# Progeroid LmnaG609G/G609G versus wild-type mouse aortic arch proteome

Aortic arches from 10-week-old LmnaG609G/G609G mice were compared with those of age-matched wild-type controls, using formalin-fixed, paraffin-embedded tissue. The G609G mutation activates a cryptic splice site in Lmna and produces progerin, the truncated, permanently farnesylated lamin A that causes Hutchinson-Gilford progeria. In this disease, smooth muscle cells of large arteries are progressively lost.

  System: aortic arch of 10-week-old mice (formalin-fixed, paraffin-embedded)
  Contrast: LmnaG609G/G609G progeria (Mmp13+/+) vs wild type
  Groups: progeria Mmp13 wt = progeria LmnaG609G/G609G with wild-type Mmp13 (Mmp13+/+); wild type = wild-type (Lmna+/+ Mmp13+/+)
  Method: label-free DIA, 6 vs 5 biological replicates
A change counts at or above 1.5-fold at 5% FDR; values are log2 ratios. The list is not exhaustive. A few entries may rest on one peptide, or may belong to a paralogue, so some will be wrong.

Of 2223 proteins compared, 33 were higher and 51 lower in “progeria Mmp13 wt” than in “wild type”.

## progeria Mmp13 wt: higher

| Gene | Protein name | Log2 ratio | Replicates agreeing |
| --- | --- | --- | --- |
| Mbl2 | Mannose-binding protein C | +2.2 | 4/4 |
| Tnc | Tenascin | +2.1 | 6/6 |
| Cryab | Alpha-crystallin B chain | +1.7 | 6/6 |
| Htra1 | Serine protease HTRA1 | +1.6 | 6/6 |
| Myh9 | Myosin-9 | +1.3 | 6/6 |
| Fam118a | Protein FAM118A | +1.2 | 6/6 |
| Vcam1 | Vascular cell adhesion protein 1 | +1.2 | 6/6 |
| Ccn2 | CCN family member 2 | +1.1 | 6/6 |
| Tmed1 | Transmembrane emp24 domain-containing protein 1 | +1.1 | 6/6 |
| S100a4 | Protein S100-A4 | +1.0 | 6/6 |
| Hspa5 | Endoplasmic reticulum chaperone BiP | +1.0 | 6/6 |
| Slc3a2 | Amino acid transporter heavy chain SLC3A2 | +1.0 | 6/6 |
| Timp3 | Metalloproteinase inhibitor 3 | +1.0 | 6/6 |
| Nes | Nestin | +0.9 | 6/6 |
| Dnajc3 | DnaJ homolog subfamily C member 3 | +0.9 | 6/6 |
| Mgp | Matrix Gla protein | +0.9 | 6/6 |
| Vtn | Vitronectin | +0.8 | 6/6 |
| Lmna | Prelamin-A/C | +0.8 | 6/6 |
| Lgals3 | Galectin-3 | +0.8 | 6/6 |
| Slc7a5 | Large neutral amino acids transporter small subunit 1 | +0.8 | 6/6 |
| Fn1 | Fibronectin | +0.7 | 6/6 |
| Tmem258 | Dolichyl-diphosphooligosaccharide--protein glycosyltransferase subunit TMEM258 | +0.7 | 6/6 |
| Ckap4 | Cytoskeleton-associated protein 4 | +0.7 | 6/6 |
| Ephx1 | Epoxide hydrolase 1 | +0.7 | 6/6 |
| P4ha1 | Prolyl 4-hydroxylase subunit alpha-1 | +0.7 | 6/6 |
| Srsf6 | Serine/arginine-rich splicing factor 6 | +0.6 | 6/6 |
| Tmem43 | Transmembrane protein 43 | +0.6 | 6/6 |
| Eef1g | Elongation factor 1-gamma | +0.6 | 6/6 |
| Pcnp | PEST proteolytic signal-containing nuclear protein | +0.6 | 6/6 |
| Pls3 | Plastin-3 | +0.6 | 6/6 |
| Slc12a4 | Solute carrier family 12 member 4 | +0.6 | 6/6 |
| Plec | Plectin | +0.6 | 6/6 |
| Magt1 | Dolichyl-diphosphooligosaccharide--protein glycosyltransferase subunit MAGT1 | +0.6 | 6/6 |

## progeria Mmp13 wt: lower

| Gene | Description | Log2 ratio | Replicates agreeing |
| --- | --- | --- | --- |
| G3bp2 | Ras GTPase-activating protein-binding protein 2 | -1.9 | 6/6 |
| Psip1 | PC4 and SFRS1-interacting protein | -1.6 | 6/6 |
| Serpina3k | Serine protease inhibitor A3K | -1.4 | 6/6 |
| Fmo2 | Dimethylaniline monooxygenase [N-oxide-forming] 2 | -1.3 | 6/6 |
| Gucy1a1 | Guanylate cyclase soluble subunit alpha-1 | -1.2 | 6/6 |
| Lmnb1 | Lamin-B1 | -1.2 | 6/6 |
| Ckb | Creatine kinase B-type | -1.1 | 6/6 |
| Tppp3 | Tubulin polymerization-promoting protein family member 3 | -1.1 | 6/6 |
| Synpo2l | Synaptopodin 2-like protein | -1.1 | 6/6 |
| Myl9 | Myosin regulatory light polypeptide 9 | -1.0 | 6/6 |
| Gstm1 | Glutathione S-transferase Mu 1 | -1.0 | 6/6 |
| Mon2 | Protein MON2 homolog | -1.0 | 6/6 |
| Eml2 | Echinoderm microtubule-associated protein-like 2 | -0.9 | 6/6 |
| Hspb6 | Heat shock protein beta-6 | -0.9 | 6/6 |
| Pdlim4 | PDZ and LIM domain protein 4 | -0.9 | 6/6 |
| Bcap31 | B-cell receptor-associated protein 31 | -0.9 | 6/6 |
| Zfyve19 | Abscission/NoCut checkpoint regulator | -0.9 | 6/6 |
| Clasrp | CLK4-associating serine/arginine rich protein | -0.9 | 6/6 |
| Ppp1r12a | Protein phosphatase 1 regulatory subunit 12A | -0.9 | 6/6 |
| Myh11 | Myosin-11 | -0.8 | 6/6 |
| Filip1l | Filamin A-interacting protein 1-like | -0.8 | 6/6 |
| Tes | Testin | -0.8 | 6/6 |
| Rimoc1 | RAB7A-interacting MON1-CCZ1 complex subunit 1 | -0.8 | 6/6 |
| Slmap | Sarcolemmal membrane-associated protein | -0.8 | 6/6 |
| Pdlim3 | PDZ and LIM domain protein 3 | -0.8 | 6/6 |
| Sqstm1 | Sequestosome-1 | -0.8 | 6/6 |
| Ppp1r12b | Protein phosphatase 1 regulatory subunit 12B | -0.7 | 6/6 |
| Arhgef17 | Rho guanine nucleotide exchange factor 17 | -0.7 | 6/6 |
| Zyx | Zyxin | -0.7 | 6/6 |
| Pbxip1 | Pre-B-cell leukemia transcription factor-interacting protein 1 | -0.7 | 6/6 |
| Pawr | PRKC apoptosis WT1 regulator protein | -0.7 | 6/6 |
| Mylk | Myosin light chain kinase, smooth muscle | -0.7 | 6/6 |
| Gstm2 | Glutathione S-transferase Mu 2 | -0.7 | 6/6 |
| Tgfb1i1 | Transforming growth factor beta-1-induced transcript 1 protein | -0.7 | 6/6 |
| Cnn3 | Calponin-3 | -0.7 | 6/6 |
| Asph | Aspartyl/asparaginyl beta-hydroxylase | -0.7 | 6/6 |
| Ppp1r14a | Protein phosphatase 1 regulatory subunit 14A | -0.7 | 6/6 |
| Lmcd1 | LIM and cysteine-rich domains protein 1 | -0.7 | 6/6 |
| Csrp1 | Cysteine and glycine-rich protein 1 | -0.7 | 6/6 |
| Unc45a | Protein unc-45 homolog A | -0.6 | 6/6 |
| Msra | Mitochondrial peptide methionine sulfoxide reductase | -0.6 | 6/6 |
| Dapk3 | Death-associated protein kinase 3 | -0.6 | 6/6 |
| Irag1 | Inositol 1,4,5-triphosphate receptor associated 1 | -0.6 | 6/6 |
| Tns2 | Tensin-2 | -0.6 | 6/6 |
| Prkg1 | cGMP-dependent protein kinase 1 | -0.6 | 6/6 |
| Kat8 | Histone acetyltransferase KAT8 | -0.6 | 6/6 |
| Ldb3 | LIM domain-binding protein 3 | -0.6 | 6/6 |
| Gnai1 | Guanine nucleotide-binding protein G(i) subunit alpha-1 | -0.6 | 6/6 |
| Cnn1 | Calponin-1 | -0.6 | 6/6 |
| Enah | Protein enabled homolog | -0.6 | 6/6 |
| Sntb1 | Beta-1-syntrophin | -0.6 | 6/6 |

Smooth muscle contractile and regulatory proteins are lower in progeroid arches, including myosin-11, Myl9, myosin phosphatase subunits Ppp1r12a and Ppp1r12b, Hspb6 and PDZ-LIM proteins. Meanwhile, matrix and injury-response proteins such as tenascin-C, fibronectin, CCN2, VCAM1, TIMP3 and matrix Gla protein rise, consistent with smooth muscle loss and vessel wall remodelling. Lamin B1 falls, as is typical of progerin-expressing cells. Lamin A/C appears higher, but progerin shares most of its peptides with lamin A, so this reading cannot separate the two proteins.